## Xenopus tropicalis rpl8 Large ribosomal subunit protein uL2

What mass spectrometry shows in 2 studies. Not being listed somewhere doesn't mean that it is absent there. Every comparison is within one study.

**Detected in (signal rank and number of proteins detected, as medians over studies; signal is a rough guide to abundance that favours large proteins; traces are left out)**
• embryo — rank 250 of 1900 (1 study)
• toe tip with claw — rank 280 of 2100 (1 study)
• toe tip — rank 400 of 2300 (1 study)
• back skin — rank 430 of 2100 (1 study)

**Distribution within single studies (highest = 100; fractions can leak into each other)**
• toe tip with claw 100, toe tip 51, back skin 48

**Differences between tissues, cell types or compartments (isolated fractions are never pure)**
• Xenopus tropicalis; clawed inner toe tips vs back skin: 1.8× higher (n=3)